Mus musculus F13a1 – Coagulation factor XIII A chain

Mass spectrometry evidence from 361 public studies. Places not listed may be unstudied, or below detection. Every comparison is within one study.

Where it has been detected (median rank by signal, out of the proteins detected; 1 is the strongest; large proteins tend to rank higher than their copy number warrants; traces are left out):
- bone marrow monocytes	#21 of 4100 (1 study)
- AML cells	#28 of 5600 (1 study)
- dorsal root ganglion macrophages	#17 of 1900 (1 study)
- nucleus pulposus	#47 of 4300 (1 study)
- spinal cord macrophages	#68 of 8400 (1 study)
- preosteoclasts	#69 of 5600 (1 study)
- bone marrow inflammatory monocytes	#77 of 6700 (1 study)
- Hoxb8-FL cells	#64 of 2600 (1 study)
- peritoneal exudate cells	#97 of 4700 (1 study)
- ear dermis	#66 of 2000 (1 study)
- subcutaneous white adipose tissue	#150 of 6100 (3 studies, 130 to 190)
- synovial fluid	#92 of 2000 (1 study)
- back skin dermis	#91 of 1900 (1 study)
- lineage-negative bone marrow cells	#150 of 4000 (1 study)
- blood myeloid cells	#230 of 6000 (1 study)
- paw skin	#250 of 6900 (2 studies, 210 to 280)
- hematopoietic progenitor cells	#260 of 6600 (1 study)
- mammary xenograft tumor (Homo sapiens with Mus musculus)	#300 of 8100 (1 study)
- kidney abscess (Mus musculus with Staphylococcus aureus)	#170 of 2100 (1 study)
- cecal submucosal edema	#170 of 2100 (1 study)
- subcutaneous adipose tissue	#300 of 6200 (2 studies, 270 to 340)
- abscess interface (Mus musculus with Staphylococcus aureus)	#190 of 2200 (1 study)
- peritoneal macrophages	#350 of 6800 (1 study)
- gonadal adipose tissue	#340 of 6400 (1 study)
- epididymal white adipose tissue	#320 of 4800 (5 studies, 190 to 530)
- adipose tissue	#380 of 6500 (1 study)
- bone marrow stromal cells	#140 of 800 (1 study)
- hepatocellular carcinoma tumor	#160 of 1100 (1 study)
- blood progenitor cells	#450 of 8300 (1 study)
- blood plasma	#110 of 450 (18 studies, middle half 98 to 140)
- peripheral nerve	#290 of 2900 (1 study)
- microglia	#410 of 6000 (7 studies, 130 to 2800)
- sciatic nerve	#400 of 5500 (6 studies, 210 to 1000)
- ascites	#240 of 1500 (2 studies, 190 to 280)
- cultured microglia	#530 of 7000 (1 study)
- gonadal white adipocytes	#560 of 7600 (1 study)
- forepaw	#390 of 3500 (1 study)
- back skin	#390 of 3600 (1 study)
- efferent mesenteric lymph	#130 of 350 (1 study)
- blood serum	#170 of 520 (5 studies, 120 to 210)
- superior mesenteric artery	#370 of 2400 (1 study)
- thoracic aorta	#510 of 4400 (2 studies, 450 to 570)
- flexor digitorum brevis muscle	#320 of 1700 (1 study)
- calvaria	#540 of 4600 (1 study)
- bone marrow	#420 of 2600 (5 studies, 300 to 660)
- afferent mesenteric lymph	#150 of 330 (1 study)
- skin	#420 of 2600 (4 studies, 140 to 1000)
- left atrium	#600 of 5300 (2 studies, 570 to 630)
- immortalized macrophages	#580 of 4900 (1 study)
- blood plasma (Mus musculus with Candida albicans)	#180 of 450 (1 study)
- tendon	#460 of 3000 (2 studies, 290 to 630)
- forearm bone	#680 of 6400 (1 study)
- peritoneal mast cells	#600 of 4700 (1 study)
- visceral adipose tissue	#710 of 6300 (2 studies, 450 to 970)
- right atrium	#680 of 5500 (2 studies, 640 to 710)
- bone marrow-derived macrophages	#620 of 4300 (12 studies, middle half 380 to 940)
- monocytic MDSCs	#420 of 1900 (1 study)
- diaphragm	#770 of 6100 (1 study)
- pelvis	#800 of 6100 (1 study)
- gonadal white adipose tissue	#340 of 1000 (1 study)
- aortic arch	#460 of 1900 (2 studies, 450 to 480)
- trachea	#380 of 1300 (1 study)
- aorta	#590 of 2800 (6 studies, 440 to 820)
- femur	#900 of 6200 (1 study)
- right ventricle	#790 of 4800 (4 studies, 760 to 1000)
- brown adipose tissue	#790 of 4500 (10 studies, middle half 670 to 1200)
- cerebrospinal fluid	#510 of 1800 (5 studies, 420 to 630)
- large intestine	#1100 of 7300 (1 study)
- Hoxb8-derived neutrophils	#780 of 3900 (1 study)
- neuroblastoma tumor	#1200 of 8200 (2 studies, 770 to 1500)
- thymus	#1200 of 7800 (3 studies, 730 to 2000)
- bronchoalveolar lavage fluid	#570 of 1900 (2 studies, 370 to 770)
- BV-2 cells	#650 of 2400 (2 studies, 530 to 760)
- extensor digitorum longus muscle	#790 of 3400 (2 studies, 620 to 960)
- macrophages	#1000 of 5500 (2 studies, 390 to 1600)
- Ba/F3 cells	#1100 of 5700 (1 study)
- heart left ventricle	#960 of 4600 (4 studies, 620 to 1200)
- circle of Willis	#890 of 4000 (1 study)
- urine	#350 of 580 (1 study)
- forebrain	#1300 of 7600 (1 study)
- muscle	#890 of 3500 (2 studies, 720 to 1100)
- blood basophils	#920 of 3700 (1 study)
- left ventricle	#1000 of 4700 (6 studies, 820 to 1400)
- cerebral microvessels	#740 of 2300 (1 study)
- Hoxb8 progenitor cells	#1100 of 4800 (1 study)
- spleen	#1200 of 6300 (12 studies, middle half 1100 to 1500)
- soleus muscle	#1000 of 4200 (7 studies, 560 to 2100)
- saliva	#840 of 2700 (1 study)
- Hoxb8-derived macrophages	#1200 of 5100 (2 studies, 210 to 2100)
- lung	#1200 of 5700 (19 studies, middle half 940 to 1500)
- skeletal muscle	#1000 of 3600 (13 studies, middle half 760 to 1300)
- sublingual gland	#1100 of 3900 (1 study)
- lung neutrophils	#1100 of 4000 (2 studies, 360 to 1800)
- bone marrow neutrophils	#1100 of 3700 (4 studies, 160 to 2700)
- heart infarct border zone	#950 of 2900 (1 study)
- cecum	#1100 of 4200 (1 study)
- heart	#1100 of 3900 (29 studies, middle half 970 to 1400)
- colon (Mus musculus with Citrobacter rodentium)	#1200 of 4700 (1 study)
- stomach	#1600 of 7700 (3 studies, 1100 to 1800)
- testis	#1400 of 5500 (8 studies, middle half 1100 to 1600)
- osteoclasts	#1100 of 3400 (1 study)
- pancreas	#1600 of 7000 (3 studies, 1000 to 2100)
- lung tumor	#1400 of 5000 (2 studies, 910 to 1900)
- colon	#1200 of 3700 (10 studies, middle half 920 to 1400)
- rectus femoris muscle	#1000 of 2700 (1 study)
- dorsal root ganglion	#1800 of 7900 (3 studies, 1300 to 2000)
- LSK hematopoietic stem and progenitor cells	#800 of 1500 (1 study)
- bone marrow-derived dendritic cells	#1100 of 2900 (2 studies, 1100 to 1200)
- bone marrow-derived dendritic cells (Mus musculus with Murine coronavirus)	#1100 of 2600 (1 study)
- proximal colon	#1700 of 5900 (1 study)
- submandibular gland	#1400 of 3900 (1 study)
- distal colon	#1700 of 6000 (1 study)
- aortic root	#1100 of 2400 (1 study)
- tibialis anterior muscle	#1200 of 2400 (2 studies, 1100 to 1200)
- prostate	#1400 of 3100 (2 studies, 950 to 1900)
- immortalized bone marrow-derived macrophages	#1800 of 4600 (2 studies, 830 to 2800)
- embryo head	#2300 of 7400 (1 study)
- gastrocnemius muscle	#1500 of 3100 (6 studies, 1100 to 2100)
- cardiomyocytes	#2100 of 5500 (1 study)
- spermatogonia	#2400 of 7300 (1 study)
- forebrain excitatory neurons	#2000 of 4700 (1 study)
- quadriceps muscle	#1900 of 4000 (3 studies, 1200 to 2700)
- glomerulus	#2300 of 6200 (2 studies, 1900 to 2800)
- triceps brachii muscle	#1400 of 2000 (1 study)
- muscle-tendon junction	#1800 of 3400 (1 study)
- naive CD4+ T cells	#2100 of 4200 (2 studies, 1900 to 2300)
- inhibitory forebrain neurons	#2100 of 3800 (1 study)
- ovary	#2800 of 6900 (2 studies, 2100 to 3600)
- brain endothelial cells	#2700 of 6400 (2 studies, 1900 to 3600)
- podocytes	#3100 of 7400 (1 study)
- fetal liver HSPCs	#2200 of 3800 (1 study)
- glomeruli	#3600 of 9700 (1 study)
- small intestine	#2800 of 6000 (2 studies, 2100 to 3500)
- kidney	#3000 of 6300 (10 studies, middle half 2500 to 3400)
- splenic red pulp macrophages	#3000 of 6400 (1 study)
- CD4+ T cells	#3200 of 7100 (4 studies, 2200 to 4100)
- cortical GFP-negative cells	#2400 of 3900 (2 studies, 2000 to 2700)
- marginal zone B cells	#2700 of 4900 (1 study)
- splenic marginal zone B cells	#2700 of 4900 (1 study)
- intestine	#3500 of 8000 (1 study)
- cytotoxic T cells	#3200 of 6000 (1 study)
- liver	#3300 of 6300 (26 studies, middle half 2600 to 3900)
- kidney glomerulus	#3900 of 8800 (1 study)
- striatum	#3400 of 6500 (2 studies, 3200 to 3500)
- midbrain	#3000 of 5100 (1 study)
- embryonic fibroblasts	#3600 of 6900 (3 studies, 2900 to 4700)
- colon epithelial cells	#3900 of 7700 (1 study)
- brain	#3800 of 7400 (9 studies, middle half 2900 to 4000)
- cancer-associated fibroblasts	#3300 of 5500 (1 study)
- cerebral cortex	#3900 of 7700 (2 studies, 2200 to 5600)
- hippocampus	#3800 of 6600 (2 studies, 3100 to 4500)
- round spermatids	#3400 of 5200 (1 study)
- pancreatic islets	#4000 of 7000 (2 studies, 2400 to 5600)
- cortical astrocytes	#3900 of 6500 (1 study)
- prefrontal cortex	#3900 of 6200 (3 studies, 2000 to 4300)
- cardiac outflow tract	#4000 of 6200 (1 study)
- ileum	#4000 of 6100 (1 study)
- cerebellum	#4200 of 6900 (1 study)
- primary neurons	#5100 of 9200 (1 study)
- jejunum	#4700 of 7600 (2 studies, 3000 to 6300)
- intestinal epithelial cells	#4500 of 7300 (1 study)
- thalamus	#5400 of 8800 (1 study)
- fibroblasts	#5200 of 7900 (1 study)

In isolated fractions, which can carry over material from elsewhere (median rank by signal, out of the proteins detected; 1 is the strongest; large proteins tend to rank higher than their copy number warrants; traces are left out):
- bone marrow, cytoplasm	#28 of 7300 (1 study)
- blood plasma, VLDL	#18 of 170 (1 study)
- bone marrow, membranes	#170 of 8500 (1 study)
- tail tendon, soluble fraction	#110 of 2600 (1 study)
- blood plasma, extracellular vesicles (Mus musculus with Homo sapiens with Plasmodium vivax)	#37 of 250 (1 study)
- tail tendon, high salt/SDS extract	#120 of 1100 (1 study)
- bone marrow c-Kit+ cells, culture medium	#160 of 1000 (1 study)
- Matrigel, extracellular matrix	#110 of 460 (1 study)
- blood plasma, extracellular vesicles	#220 of 1500 (3 studies, 120 to 410)
- gonadal white adipocytes, culture medium	#490 of 6900 (1 study)
- bone marrow-derived macrophages, culture medium	#220 of 1200 (1 study)
- bone marrow-derived macrophages, extracellular vesicles	#250 of 830 (1 study)
- heart left ventricle, soluble fraction	#630 of 3800 (1 study)
- skeletal muscle, insoluble fraction	#450 of 1800 (1 study)
- cytotoxic T cells, extracellular vesicles	#420 of 1500 (1 study)
- heart, membranes	#790 of 4900 (1 study)
- bone marrow neutrophils, neutrophil extracellular traps	#880 of 4600 (1 study)
- lung, extracellular vesicles	#740 of 2600 (1 study)
- bone marrow neutrophils, neutrophil extracellular traps (Mus musculus with SFTS virus)	#1100 of 4200 (1 study)
- brain microvessels, microvascular fragments	#2200 of 9100 (1 study)
- lung, nuclear extract	#2100 of 7400 (1 study)

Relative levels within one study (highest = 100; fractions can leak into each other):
- left atrium 100, right ventricle 77, right atrium 75, left ventricle 50
- thymus 100, lung 74, spleen 52
- tendon 100, muscle-tendon junction 14, skeletal muscle 13
- cultured microglia 100, microglia 3, BV-2 cells 1
- subcutaneous white adipose tissue 100, gonadal adipose tissue 41, bone marrow 24, heart 20, down to brain 2
- paw skin 100, sciatic nerve 61, dorsal root ganglion 10, dorsal spinal cord 1
- fractions of 4T1 cells: small extracellular vesicles 100, 2800 g pellet 13, large extracellular vesicles 11

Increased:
- angiotensin II infusion vs saline — aorta segments of adult male Apoe-/- mice — 1.5-fold (n=48)
- LPS and IL-4 (24 h) vs naive — CD19+ B cells sorted from lymph nodes of adult C57BL/6 mice — 4.4-fold (n=3)
- anti-CD40 (40 h) vs naive — B cells purified from lymph nodes of adult C57BL/6 mice — 10-fold (n=3)
- anti-CD40 + IL-4 (40 h) vs naive — B cells purified from lymph nodes of adult C57BL/6 mice — 21-fold (n=3)
- anti-IgM (40 h) vs naive — B cells purified from lymph nodes of adult C57BL/6 mice — 5-fold (n=3)
- anti-IgM + anti-CD40 (40 h) vs naive — B cells purified from lymph nodes of adult C57BL/6 mice — 4.3-fold (n=3)
- runner vs sedentary mice — albumin- and IgG-depleted blood plasma of adult mice — 1.5-fold (n=8)
- LPS (48 h) vs unchallenged, wild type mice — bronchoalveolar lavage fluid of mice — 1.5-fold
- LPS (48 h) vs unchallenged, mannose receptor knockout mice — bronchoalveolar lavage fluid of mice — 1.7-fold
- high-fat diet vs normal chow diet — interscapular brown adipose tissue of mice — 1.6-fold (n=4)
- CD3/CD28 stimulation for 48 h vs not stimulated, Foxk1 knockout — CD8+ T cells from wild-type mice — 3.6-fold (n=4)
- treated vs untreated — distal colon of mice — 2.7-fold (n=8)
- CYLD-deficient vs wild-type, day 3 of reprogramming — mouse embryonic fibroblasts and early iPSC colonies during reprogramming with Yamanaka factors — 3.2-fold (n=3)
- CYLD-deficient vs wild-type, day 4 of reprogramming — mouse embryonic fibroblasts and early iPSC colonies during reprogramming with Yamanaka factors — 3.4-fold (n=3)
- COX10 knockout vs wild type — gastrocnemius muscle of adult male mice — 1.8-fold (n=3)
- medium from Atg7 knockout adipocytes vs medium from wild type adipocytes, both on high-fat diet — medium conditioned for 24 h by gonadal white adipose tissue adipocytes from high-fat-diet-fed mice — 2.4-fold (n=4)
- heterozygous Chchd10 mutant knock-in vs wild type — heart tissue of mice — 1.8-fold (n=4)
- AAV wild-type Rbm20 vs PBS, in wild-type mice — hearts of mice — 1.4-fold (n=4)
- day 4 neutrophils vs day 0 progenitors, control cells — neutrophils differentiated from mouse Hoxb8 cells for 4 days vs mouse Hoxb8 cell-derived progenitors, before differentiation — 1.7-fold (n=3)
- unilateral ureteral obstruction vs sham operation — kidney of adult mice — quantified only in UUO (n=5)
- liver-specific Uox knockout vs control — kidney of mice with hepatocyte-specific Uox deletion and control mice — 2-fold (n=6)
- Slc6a6 (TauT) knockout vs wild type — Lin-negative leukemia stem cells sorted from spleens of leukemic mice — 9.4-fold (n=5)
- CDAHFD vs regular chow — liver of mice — 2.9-fold (n=6)
- CGI-58 ASO vs control ASO, both on CDAHFD — liver of mice fed a choline-deficient, L-amino acid-defined, high-fat diet — 1.7-fold (n=6)
- CCl4 vs olive oil control — liver of male C57BL/6 mice — 3.4-fold (n=3)
- advanced NASH (fibrotic) vs normal — liver of mice — 2.8-fold (n=8)
- high-fat diet vs normal chow diet — liver of mice — 1.6-fold (n=8)
- LPS vs saline control — lung of adult male C57BL/6 mice — 2.1-fold (n=3)
- LPS plus insulin vs saline control — lung of adult male C57BL/6 mice — 2-fold (n=3)
- bleomycin vs saline, in Vcan heterozygous mice — lung tissue of mice — 24-fold (n=3)
- bleomycin (21 days) vs PBS, in wild type — lung of adult C57BL/6J mice — 1.8-fold (n=3)
- Neisseria OMVs (50 µg/mL, 24 h) vs PBS — mouse macrophages in culture — 1.6-fold (n=3)
- Ba-EVs (periodontitis model) vs control EVs — extracellular vesicles from mouse macrophage cultures — 1.5-fold (n=3)
- day 21 vs day 7 of osteogenic differentiation — matrix vesicles isolated from extracellular matrix of MC3T3-E1 mouse osteoblast cultures — 2.1-fold (n=3)
- cerulein-induced acute pancreatitis vs sham — pancreas of mice — 2.1-fold (n=6)
- treated vs untreated — proximal colon of mice — 2-fold (n=8)
- Pkp2 conditional knockout vs control — right ventricle of mice — 1.6-fold (n=5)
- early pachytene vs zygotene spermatocytes — sorted male germ cells from mouse testis — 6.4-fold (n=3)
- 4 weeks vs 1 week of age — spleen of C57BL/6J mice — 1.9-fold (n=10)
- hypoxia vs normoxia, wild type — murine T cells — 8.3-fold (n=4)
- corneal abrasion (18 h) vs basal, in Pax6+/+ mice — tears of adult female mice — quantified only in Female WT abraded (n=5)
- corneal abrasion (18 h) vs basal, in Pax6+/- mutant mice — tears of adult female mice — quantified only in Female mutant abraded (n=5)
- human aromatase overexpression (AROM+) vs wild type — testis of 11-month-old male mice — 2.3-fold (n=3)
- Mov10l1 conditional knockout vs littermate control — testes of adult mice — 1.8-fold (n=5)
- NHWD870 (4 mg/kg, 3 weeks) vs untreated — testis of six-week-old male C57 mice — 1.5-fold (n=3)

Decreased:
- Lyve-1 knockout vs wild type — blood plasma of adult C57BL/6 mice — 2.1-fold (n=6)
- Candida albicans infection vs naive, in wild-type mice — blood plasma of C57BL/6J wild-type mice — 1.6-fold (n=6)
- Candida albicans infection vs naive, in TCRα-deficient mice — blood plasma of TCRα-deficient mice — 1.5-fold (n=6)
- yeast infection (72 h) vs naive, in wild-type mice — blood plasma of 8-week-old C57BL/6J wild-type mice — 1.6-fold (n=6)
- yeast infection (72 h) vs naive, in TCRα-knockout mice — blood plasma of 8-week-old TCRα-knockout mice — 1.5-fold (n=6)
- 5 days after Trypanosoma brucei brucei infection vs before infection, in control Black mice — blood plasma of C57BL/6 (Black) mice — 6.5-fold (n=4)
- 5 days after Trypanosoma brucei brucei infection vs before infection, in haptoglobin-knockout mice — blood plasma of haptoglobin-knockout mice — 4.6-fold (n=4)
- 12 days after Trypanosoma brucei brucei infection vs before infection, in control Black mice — blood plasma of C57BL/6 (Black) mice — 9.7-fold (n=3)
- 12 days after Trypanosoma brucei brucei infection vs before infection, in haptoglobin-knockout mice — blood plasma of haptoglobin-knockout mice — 4.2-fold (n=3)
- Compound 27 Elovl1 inhibitor (5 days) vs vehicle — cytoplasmic fraction of bone marrow cells from INR leukemic mice co-cultured with bone marrow endothelial cells — 1.8-fold (n=3)
- Compound 27 Elovl1 inhibitor (7 days) vs vehicle — membrane fraction of bone marrow cells from INR leukemic mice co-cultured with bone marrow endothelial cells — 1.8-fold (n=3)
- chronic inflammation vs control, in CD11b-low precursors — Ly6C-high CD11b-low monocytes (homeostatic osteoclast precursors) sorted from bone marrow of mice — 1.5-fold (n=4)
- 4 weeks vs 1 week of age — brain of C57BL/6J mice — 2.5-fold (n=9)
- pexidartinib (PLX3397) microglia depletion vs untreated control — cerebrospinal fluid of 3-month-old C57BL/6J mice — 12-fold (n=9)
- Kdm5b knockout pool vs wild type — immortalized adult-derived mouse microglial (IMG) cells — 1.6-fold (n=3)
- LPS (6 h) vs untreated — immortalized mouse macrophages (wild type) — 3.4-fold (n=3)
- LPS (24 h) vs untreated — immortalized mouse macrophages (wild type) — 3.4-fold (n=3)
- LPS (6 h) vs untreated, in MARCKS knockout cells — immortalized mouse macrophages with CRISPR MARCKS knockout — 4.3-fold (n=3)
- LPS (24 h) vs untreated, in MARCKS knockout cells — immortalized mouse macrophages with CRISPR MARCKS knockout — 4.7-fold (n=3)
- wild-type Citrobacter rodentium infection vs uninfected — intestinal epithelial cells isolated from the colon of mice — 1.6-fold (n=2)
- Coxiella burnetii infection vs uninfected — extracellular vesicles from J774 mouse macrophage cultures — 1.6-fold
- 4 weeks vs 1 week of age — kidney of C57BL/6J mice — 1.7-fold (n=10)
- NPLC0393 vs no NPLC0393, both with CCl4 — liver of male C57BL/6 mice — 1.9-fold (n=3)
- Adh5 knockout vs wild type, both bleomycin-treated — lung of adult C57BL/6J mice — 1.4-fold (n=3)
- APP NL-G-F knock-in vs wild type, 6 months old — CD11b-positive microglia isolated from cerebrum of mice — 1.9-fold (n=3)
- APP NL-G-F knock-in vs wild type, 12 months old — CD11b-positive microglia isolated from cerebrum of mice — 1.6-fold (n=3)
- oim/oim vs wild type, C57BL/6J background — tail tendon of 18-week-old female C57BL/6J mice, high-salt and SDS extract fraction — 3.3-fold (n=3)

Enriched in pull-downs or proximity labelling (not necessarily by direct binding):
- LysoTag lysosome IP vs mock IP, wild-type VPS35 — anti-HA pull-downs from immortalized mouse embryonic fibroblasts — 11-fold (n=6)
- LysoTag lysosome IP vs mock IP, VPS35 D620N — anti-HA pull-downs from immortalized mouse embryonic fibroblasts — 11-fold (n=6)
- B2 SINE 5' fragment RNA pull-down vs biotin-only pull-down — sciatic nerve axoplasm of mice, pulled down with biotinylated RNA — 2.9-fold (n=3)
- B2 SINE 3' fragment RNA pull-down vs biotin-only pull-down — sciatic nerve axoplasm of mice, pulled down with biotinylated RNA — 2.5-fold (n=3)

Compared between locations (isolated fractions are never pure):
- brain capillary fraction vs whole brain lysate — Mus musculus — 2.9-fold higher (n=4)
- FnBPA5-positive vs FnBPA5-negative regions — Salmonella-infected cecal mucosa of adult C57BL/6 mice, laser-capture microdissected, day 3 after infection — 2.4-fold higher (n=4)
- dorsal spinal cord vs dorsal root ganglia — Mus musculus — 7.5-fold lower (n=6)
- kidney vs brain — Mus musculus — 1.6-fold higher (n=2)
- abscess vs cortex, 4 days post infection — Mus musculus — 22-fold higher (n=3)
- left atrium vs left ventricle — heart tissue of mice — 2-fold higher (n=3)
- lung vs kidney — Mus musculus — quantified only in lung (n=3)
- lung vs liver, ZT7 — Mus musculus nuclear extract — 12-fold higher (n=3)
- lung vs liver, ZT10 — Mus musculus nuclear extract — 12-fold higher (n=3)
- sorted mast cells vs total peritoneal exudate cells — Mus musculus — 3.6-fold lower (n=6)
- pDC vs cDC2 — Mus musculus — 3.4-fold lower (n=4)
- tendon vs central muscle — soleus muscle of mice, dissected into parts — 7.6-fold higher (n=4)
- tendon vs muscle-tendon junction — soleus muscle of mice, dissected into parts — 7.6-fold higher (n=4)

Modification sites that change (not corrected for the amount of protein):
- S2 phosphorylation (Q8BH61): JAK2 V617F vs wild-type JAK2, both untreated — mouse Ba/F3 pro-B cells expressing JAK2 — 2-fold lower (n=4)